**Mus musculus Dual specificity mitogen-activated protein kinase kinase 6 (Map2k6)**

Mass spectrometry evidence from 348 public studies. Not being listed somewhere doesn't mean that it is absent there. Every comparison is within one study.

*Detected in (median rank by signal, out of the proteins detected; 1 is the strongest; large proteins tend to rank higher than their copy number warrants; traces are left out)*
  quadriceps muscle: rank 360 of 3100 (3 studies, 280 to 820)
  plantaris muscle: rank 140 of 300 (1 study)
  muscle-tendon junction: rank 550 of 3400 (1 study)
  embryonic cerebral cortex: rank 1000 of 6200 (2 studies, 860 to 1200)
  extensor digitorum longus muscle: rank 790 of 3400 (2 studies, 700 to 880)
  skeletal muscle: rank 780 of 3300 (15 studies, middle half 670 to 1100)
  muscle: rank 810 of 3500 (2 studies, 720 to 900)
  gastrocnemius muscle: rank 760 of 3100 (6 studies, 550 to 920)
  soleus muscle: rank 940 of 4200 (7 studies, 720 to 1200)
  rectus femoris muscle: rank 780 of 2700 (1 study)
  nucleus pulposus: rank 1100 of 4300 (1 study)
  neocortex: rank 1300 of 5100 (1 study)
  somites: rank 1600 of 7500 (1 study)
  triceps brachii muscle: rank 830 of 2000 (1 study)
  neural progenitor cells: rank 1300 of 4600 (2 studies)
  anterior presomitic mesoderm: rank 1700 of 7500 (1 study)
  neural stem cells: rank 1500 of 6200 (2 studies, 910 to 2100)
  neural retina: rank 1600 of 6200 (2 studies, 1500 to 1600)
  inhibitory forebrain neurons: rank 1200 of 3800 (1 study)
  hematopoietic progenitor cells: rank 1700 of 6600 (1 study)
  posterior presomitic mesoderm: rank 1800 of 7400 (1 study)
  fetal liver HSPCs: rank 1300 of 3800 (1 study)
  sciatic nerve: rank 1700 of 5500 (6 studies, 1100 to 2800)
  cortical neurons (Mus musculus with West Nile virus): rank 1600 of 4800 (1 study)
  forebrain: rank 2000 of 7600 (1 study)
  cortical neurons: rank 1700 of 5500 (7 studies, 1100 to 2400)
  cerebellum: rank 1800 of 6000 (7 studies, 1400 to 3600)
  bone marrow: rank 2000 of 7600 (2 studies, 460 to 3600)
  diaphragm: rank 1800 of 6100 (1 study)
  embryo head: rank 2000 of 7400 (1 study)
  flexor digitorum brevis muscle: rank 970 of 1700 (1 study)
  thymus: rank 2100 of 7800 (3 studies, 1400 to 2700)
  midbrain: rank 1700 of 5100 (1 study)
  cortex: rank 1800 of 5400 (2 studies, 940 to 2700)
  neuroblastoma tumor: rank 2300 of 8200 (2 studies, 1900 to 2600)
  B cells: rank 1900 of 6000 (3 studies, 1700 to 2400)
  head: rank 1900 of 5800 (1 study)
  glomeruli: rank 2500 of 9700 (1 study)
  tendon: rank 1500 of 3600 (1 study)
  frontal cortex: rank 1900 of 5400 (2 studies, 1500 to 2200)
  spinal cord macrophages: rank 2400 of 8400 (1 study)
  retinal progenitor cells: rank 1800 of 4700 (1 study)
  kidney tubules: rank 2100 of 6100 (2 studies, 2000 to 2100)
  marginal zone B cells: rank 1900 of 4900 (1 study)
  thalamus: rank 2500 of 8800 (1 study)
  splenic marginal zone B cells: rank 1900 of 4900 (1 study)
  cultured hippocampal neurons: rank 1800 of 4400 (1 study)
  brain: rank 2100 of 5800 (35 studies, middle half 1800 to 2400)
  tibialis anterior muscle: rank 1200 of 2000 (3 studies, 770 to 1600)
  T cells: rank 2100 of 6100 (3 studies, 2100 to 3000)
  nucleus accumbens: rank 2000 of 5400 (1 study)
  prefrontal cortex: rank 2100 of 5600 (4 studies, 1800 to 2200)
  spinal cord stem cell cultures: rank 2000 of 4900 (1 study)
  large intestine: rank 2400 of 7300 (1 study)
  hippocampus: rank 1900 of 4800 (31 studies, middle half 1500 to 2400)
  striatum: rank 2100 of 5700 (7 studies, 1600 to 3100)
  microglia: rank 2300 of 6300 (7 studies, 1600 to 4100)
  primary neurons: rank 2800 of 9200 (1 study)
  lens fiber cells: rank 1400 of 2400 (1 study)
  MutuDC cells: rank 2300 of 6400 (1 study)
  tail tendon: rank 1400 of 2300 (1 study)
  hypothalamus: rank 2400 of 6300 (5 studies, 1100 to 2500)
  cardiac outflow tract: rank 2400 of 6200 (1 study)
  retina: rank 2100 of 4800 (7 studies, 1700 to 2600)
  left ventricle: rank 2100 of 4800 (3 studies, 2100 to 2500)
  peripheral nerve: rank 1700 of 2900 (1 study)
  forebrain excitatory neurons: rank 2200 of 4700 (1 study)
  spinal cord: rank 1800 of 3300 (3 studies, 1300 to 1900)
  cerebral cortex: rank 2400 of 5600 (12 studies, middle half 2000 to 2700)
  bEnd.3 cells: rank 2400 of 5300 (2 studies, 1700 to 3100)
  thoracic aorta: rank 2900 of 7900 (1 study)
  cortico-hippocampal neurons: rank 2000 of 3800 (1 study)
  intestine: rank 2600 of 6200 (2 studies, 1300 to 4000)
  adipose tissue: rank 2700 of 6500 (1 study)
  pluripotent stem cells: rank 2800 of 7000 (1 study)
  lens: rank 1900 of 3100 (2 studies, 1700 to 2000)
  MIN6 cells: rank 3100 of 8300 (1 study)
  CD8+ T cells: rank 2800 of 7100 (3 studies, 2400 to 4300)
  right ventricle: rank 2300 of 4800 (2 studies, 2200 to 2500)
  embryo: rank 2600 of 5700 (1 study)
  hippocampal neurons: rank 2900 of 7300 (2 studies, 2300 to 3500)
  kidney glomerulus: rank 3200 of 8800 (1 study)
  corpus callosum: rank 2400 of 5100 (2 studies, 2400 to 2500)
  glomerular endothelial cells: rank 2200 of 4000 (1 study)
  cultured microglia: rank 2900 of 7000 (1 study)
  liver endothelial cells: rank 2200 of 4100 (1 study)
  γδT17 cells: rank 2700 of 6100 (1 study)
  aorta: rank 2400 of 4800 (1 study)
  liver sinusoidal endothelial cells: rank 2800 of 6500 (1 study)
  dentate gyrus granule cell layer: rank 2200 of 3700 (1 study)
  spleen: rank 2900 of 6600 (11 studies, middle half 2600 to 3700)
  left atrium: rank 2600 of 5300 (2 studies, 1800 to 3300)
  paw skin: rank 3000 of 6900 (2 studies, 2900 to 3000)
  ovary: rank 3200 of 7900 (1 study)
  lung adenocarcinoma cells: rank 2700 of 5500 (1 study)
  brown adipose tissue: rank 2800 of 6000 (5 studies, 1900 to 5400)
  stomach: rank 3200 of 7700 (3 studies, 2800 to 4000)
  CD4+ T cells: rank 3100 of 7100 (5 studies, 2200 to 4900)
  dorsal root ganglion: rank 3300 of 7900 (3 studies, 2300 to 4400)
  lymph node T cells: rank 3100 of 7000 (1 study)
  mesangial cells: rank 2200 of 3500 (1 study)
  NIH-3T3 cells: rank 2800 of 5500 (2 studies, 1600 to 4000)
  Hepa 1-6 cells: rank 3400 of 7800 (1 study)
  kidney: rank 2900 of 5900 (17 studies, middle half 2700 to 3400)
  Th2 cells: rank 3300 of 7200 (2 studies, 2400 to 4100)
  mini-oocytes: rank 3000 of 6000 (1 study)
  spleen B cells: rank 3100 of 5900 (2 studies, 2000 to 4100)
  natural killer cells: rank 2700 of 4600 (1 study)
  peritoneal mast cells: rank 2800 of 4700 (1 study)
  heart: rank 3000 of 5500 (9 studies, middle half 2200 to 3500)
  brain endothelial cells: rank 3200 of 6400 (2 studies, 2600 to 3900)
  gastruloids: rank 3000 of 5500 (1 study)
  lung: rank 3400 of 6800 (10 studies, middle half 2800 to 3700)
  circle of Willis: rank 2600 of 4000 (1 study)
  glomerulus: rank 3000 of 5100 (4 studies, 2600 to 4200)
  astrocytes: rank 3400 of 6800 (2 studies, 3200 to 3700)
  embryonic stem cells: rank 3100 of 5300 (15 studies, middle half 2900 to 3400)
  subcutaneous white adipose tissue: rank 3300 of 6100 (3 studies, 2600 to 3400)
  blood progenitor cells: rank 3900 of 8300 (1 study)
  pancreatic cancer organoids: rank 3100 of 5100 (1 study)
  colon epithelial cells: rank 3700 of 7300 (2 studies, 3200 to 4100)
  Th17 cells: rank 3400 of 6000 (1 study)
  small intestine: rank 3400 of 6000 (2 studies, 3200 to 3700)
  colon: rank 4000 of 8200 (4 studies, 1400 to 5100)
  heart left ventricle: rank 3200 of 5100 (2 studies, 2900 to 3400)
  distal colon: rank 3500 of 6000 (1 study)
  spinal cord neural stem cells: rank 3300 of 5400 (1 study)
  BV-2 cells: rank 3900 of 7100 (2 studies, 3800 to 3900)
  liver: rank 3700 of 6300 (26 studies, middle half 3000 to 4100)
  gonadal adipose tissue: rank 3700 of 6400 (1 study)
  embryonic fibroblasts: rank 3800 of 6600 (4 studies, 1600 to 5400)
  muscle stem cells: rank 3600 of 5900 (2 studies, 2800 to 4400)
  CGR8 cells: rank 3700 of 6000 (1 study)
  activated CD4+ T cells: rank 3300 of 4800 (1 study)
  splenic red pulp macrophages: rank 3800 of 6400 (1 study)
  intestinal epithelial cells: rank 4100 of 7300 (1 study)
  pancreatic cancer cells: rank 4100 of 7100 (1 study)
  tenocytes: rank 3900 of 6200 (1 study)
  proximal colon: rank 3900 of 5900 (1 study)
  activated B cells: rank 4400 of 7800 (2 studies, 4300 to 4600)
  visceral adipose tissue: rank 4800 of 8700 (1 study)
  subcutaneous adipose tissue: rank 4800 of 8700 (1 study)
  testis: rank 5000 of 8900 (2 studies, 5000 to 5100)
  peritoneal macrophages: rank 4400 of 6800 (1 study)
  pancreas: rank 4600 of 7400 (2 studies, 4000 to 5300)
  colon epithelium (Mus musculus with Citrobacter rodentium): rank 4400 of 6300 (1 study)
  C2C12 cells: rank 4700 of 7200 (1 study)
  gonadal white adipocytes: rank 4900 of 7600 (1 study)

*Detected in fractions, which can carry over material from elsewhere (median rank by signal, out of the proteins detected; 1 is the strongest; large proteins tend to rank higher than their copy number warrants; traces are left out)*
  skeletal muscle, soluble fraction: rank 340 of 3100 (1 study)
  gastrocnemius muscle, soluble fraction: rank 790 of 4300 (1 study)
  brain microvessels, microvascular fragments: rank 2000 of 9100 (1 study)
  hippocampus, cytosol: rank 2200 of 7800 (1 study)
  cerebral cortex, cytosol: rank 2400 of 8200 (1 study)

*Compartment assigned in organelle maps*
  cytoplasm: liver

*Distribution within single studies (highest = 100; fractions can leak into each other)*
  glomerular endothelial cells 100, mesangial cells 84, podocytes 43
  thymus 100, spleen 41
  skeletal muscle 100, muscle-tendon junction 98, tendon 25
  microglia 100, cultured microglia 52, BV-2 cells 31
  brain 100, skeletal muscle 99, large intestine 60, stomach 49, down to liver 19
  sciatic nerve 100, dorsal spinal cord 69, paw skin 44, dorsal root ganglion 40
  fractions of neural stem cells: cytosol 100, whole 68, nucleus 15

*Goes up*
  blastocysts from C57BL/6J female x PWK/PhJ male mice, cultured in vitro from 8-cell embryos vs full-grown oocytes of C57BL/6J female mice; blastocyst vs full-grown oocyte: quantified only in Blastocyst (n=2)
  cultured Kras-driven mouse cancer cells (PMXS vector control line); 24 h starvation vs untreated: 1.5x (n=3)
  chromatin purified by SPACE from 46C mouse embryonic stem cells; 2i + LIF medium vs serum + LIF medium: 4.2x (n=2)
  46C mouse embryonic stem cells; 2i + LIF medium vs serum + LIF medium: 1.6x (n=2)
  mouse embryonic stem cell-derived gastruloids; 120 h vs 0 h: 2.2x (n=3)
  mouse embryonic stem cell-derived gastruloids; 96 h vs 0 h: 1.6x (n=3)
  mini-gut organoids grown from mouse Lgr5+ intestinal stem cells in Matrigel; differentiated enterocyte-like state (Wnt inhibition with IWP-2) vs crypt-like state (Wnt stimulation with CHIR99021): 1.8x (n=3)
  mini-gut organoids grown in Matrigel from mouse Lgr5+ intestinal stem cells; differentiated (Wnt inhibition, IWP-2) vs crypt-like (Wnt stimulation, CHIR99021): 1.9x (n=3)
  quiescent primary lung fibroblasts from mice, grown to confluence in culture; 450 mOsm/l medium vs 350 mOsm/l control, both at 37 °C: 1.3x (n=2)
  allograft tumors of mouse melanoma cells grown in C57BL/6 mice; Ndufs4 knockout vs non-targeting control: 1.4x (n=4)
  spleen of C57BL/6J mice; 4 weeks vs 1 week of age: 1.6x (n=10)

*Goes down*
  primary B cells from mouse lymph nodes, activated in culture; LPS + IL-4 stimulation vs naive: 2.9x (n=3)
  primary B cells from mouse lymph nodes; activated vs naive: 2.2x (n=3)
  CD19+ B cells sorted from lymph nodes of adult C57BL/6 mice; LPS and IL-4 (24 h) vs naive: 2x (n=3)
  B cells purified from lymph nodes of adult C57BL/6 mice; anti-CD40 + IL-4 (40 h) vs naive: 3.1x (n=3)
  B cells purified from lymph nodes of adult C57BL/6 mice; anti-IgM (40 h) vs naive: 2.8x (n=3)
  B cells purified from lymph nodes of adult C57BL/6 mice; anti-IgM + anti-CD40 (40 h) vs naive: 3.7x (n=3)
  B cells purified from lymph nodes of adult C57BL/6 mice; anti-IgM + anti-CD40 + IL-4 (40 h) vs naive: 5.1x (n=3)
  B cells purified from lymph nodes of adult C57BL/6 mice; anti-IgM + IL-4 (40 h) vs naive: 5.5x (n=3)
  cytoplasmic fraction of bone marrow cells from INR leukemic mice co-cultured with bone marrow endothelial cells; Compound 27 Elovl1 inhibitor (5 days) vs vehicle: 1.9x (n=3)
  membrane fraction of bone marrow cells from INR leukemic mice co-cultured with bone marrow endothelial cells; Compound 27 Elovl1 inhibitor (7 days) vs vehicle: 1.6x (n=3)
  mouse C3H10T1/2 cells; Acly shRNA knockdown vs control: 2.7x (n=3)
  primary CD4+ T cells from mice transduced with an empty vector; CD3/CD28 activation for 24 h vs non-stimulated, empty vector: 1.9x (n=4)
  primary CD4+ T cells from mice transduced with an empty vector; CD3/CD28 activation for 48 h vs non-stimulated, empty vector: 3.1x (n=4)
  CD8+ T cells from wild-type mice; CD3/CD28 stimulation for 48 h vs not stimulated, Foxk1 knockout: 4x (n=4)
  decellularized extracellular matrix of colon from mice; DSS colitis day 10 vs healthy: 2.1x (n=5)
  decellularized extracellular matrix of colon from mice; DSS colitis day 80 vs healthy: 2x (n=5)
  EpCAM+ colonic epithelial cells sorted from distal colon of C57BL/6 mice; wild-type C. rodentium-attached cells (6 dpi) vs uninfected: 2.8x (n=3)
  EpCAM+ colonic epithelial cells sorted from distal colon of C57BL/6 mice; CRM12 C. rodentium-attached cells (6 dpi) vs uninfected: 2.5x (n=3)
  mouse embryonic stem cells (E14TG2a) differentiated towards epiblast-like cells; 24 h of epiblast-like cell induction vs untreated: 2x (n=4)
  mouse embryonic stem cells (E14TG2a) differentiated towards epiblast-like cells; 48 h of epiblast-like cell induction vs untreated: 5.1x (n=4)
  mouse embryonic stem cells (E14TG2a) differentiated towards epiblast-like cells; 72 h of epiblast-like cell induction vs untreated: 4.3x (n=4)
  mouse E14Tg2a embryonic stem cells; serum/LIF steady state vs 2iL ground state: 4.3x (n=3)
  mouse E14Tg2a embryonic stem cells; epiblast-like stem cells (72 h) vs 2iL ground state: 1.7x (n=3)
  mouse E14Tg2a embryonic stem cells; 2iL to serum/LIF for 1 day vs 2iL: 2.8x (n=3)
  mouse E14Tg2a embryonic stem cells; 2iL to serum/LIF for 3 days vs 2iL: 2.1x (n=3)
  mouse E14Tg2a embryonic stem cells; 2iL to serum/LIF for 7 days vs 2iL: 4.1x (n=3)
  epiblast-like cells differentiated for 48 h from mouse J1 embryonic stem cells vs naive mouse J1 embryonic stem cells cultured in 2i/LIF; epiblast-like cells (48 h differentiation) vs naive embryonic stem cells, both wild type: 2.4x (n=3)
  gastrocnemius muscle of adult male mice; muscle-specific Taz knockout vs wild type, both on high-fat control diet: 1.6x (n=5)
  gastrocnemius muscle of adult male mice; COX10 knockout vs wild type: 3.7x (n=3)
  mouse embryonic stem cell-derived gastruloids; 48 h vs 0 h: 1.8x (n=3)
  heart tissue of mice; heterozygous Chchd10 mutant knock-in vs wild type: 2.2x (n=4)
  heart of young mice; cardiac-specific Cox10 knockout vs wild type: 1.8x (n=5)
  immortalized adult-derived mouse microglial (IMG) cells; LPS (24 h) vs untreated, in wild type cells: 1.8x (n=3)
  immortalized adult-derived mouse microglial (IMG) cells; LPS (24 h) vs untreated, in Kdm5b knockout cells: 2x (n=3)
  intestinal epithelial cells isolated from the colon of mice; wild-type Citrobacter rodentium infection vs uninfected: 1.7x (n=2)
  kidney of male mice; ischemia-reperfusion injury vs sham, both on control diet: 1.5x (n=3)
  kidney of male mice; ischemia-reperfusion injury vs sham, both on methionine-deprived diet: 1.6x (n=3)
  whole lenses of postnatal day 1 C57BL/6J mice; K6W-Ub transgenic vs wild type, at postnatal day 1: 1.3x (n=3)
  liver of mice; liver-specific Lonp1 knockout vs wild type: 2x (n=3)
  mouse MBEC4 brain microvascular endothelial cells; low arginine vs normal arginine medium, both with DMSO: 1.7x (n=3)
  right ventricle of mice; Pkp2 conditional knockout vs control: 1.4x (n=5)
  back skin of adult mice; imiquimod with vehicle gel vs vehicle gel only: 1.6x (n=6)

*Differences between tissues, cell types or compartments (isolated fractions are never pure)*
  Mus musculus; dorsal spinal cord vs dorsal root ganglia: 1.7x higher (n=6)
  FACS-sorted cells from mouse embryonic stem cell-derived gastruloids; BFP-positive vs reporter-negative cells: 2.7x lower (n=3)
  Mus musculus; kidney vs brain: 1.6x lower (n=2)
  Mus musculus; liver vs brain: 1.5x lower (n=2)
  mouse neural stem cells; nucleus vs whole cell input: 4.5x lower (n=4)
  mouse neural stem cells; nucleus vs cytosol: 6.5x lower (n=4)
  Mus musculus; pDC vs cDC1: 1.9x lower (n=4)
  Mus musculus; podocytes vs endothelial cells: 2.2x lower (n=5)
  Mus musculus; outer nuclear layer vs photoreceptor segments, in control mice: 2.1x higher (n=6)
  soleus muscle of mice, dissected into parts; tendon vs central muscle: 4.1x lower (n=4)
  soleus muscle of mice, dissected into parts; tendon vs muscle-tendon junction: 4.2x lower (n=4)
  Mus musculus; thymus vs spleen: 2x higher (n=3)

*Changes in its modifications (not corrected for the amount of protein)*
  T28 phosphorylation (P70236): ULK1/ULK2 double knockout mouse embryonic fibroblasts; HBSS starvation (1 h) vs fed DMEM, in ULK1-re-expressing cells: 1.9x lower (n=5)
  T28 phosphorylation (P52564): Erk1-knockout, Erk2-null mouse embryonic stem cells expressing analogue-sensitive Erk2 Q103A and inducible cRAF-ErT2; 4OHT induction of cRAF-ErT2 (2 h) vs non-induced, both with DMSO: 1.5x lower (n=3)